**Mus musculus Growth/differentiation factor 10 (Gdf10)**

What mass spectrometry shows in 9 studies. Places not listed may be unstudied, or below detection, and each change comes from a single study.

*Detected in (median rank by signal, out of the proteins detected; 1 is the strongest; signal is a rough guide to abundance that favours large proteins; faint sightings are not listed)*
cortical neurons | rank 2900 of 8600 (1 study)
glomerulus | rank 3700 of 6300 (1 study)
cerebellum | rank 4100 of 6600 (3 studies, 3000 to 4200)
thoracic aorta | rank 5200 of 7900 (1 study)
primary neurons | rank 5700 of 9200 (1 study)

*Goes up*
smooth muscle-specific LRP1 knockout vs wild type [superior mesenteric artery of 14-week-old mice]: quantified only in LRP1 knockout (n=4)

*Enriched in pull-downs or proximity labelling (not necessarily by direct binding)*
LysoTag lysosome IP vs mock IP, wild-type VPS35 [anti-HA pull-downs from immortalized mouse embryonic fibroblasts]: 11-fold (n=6)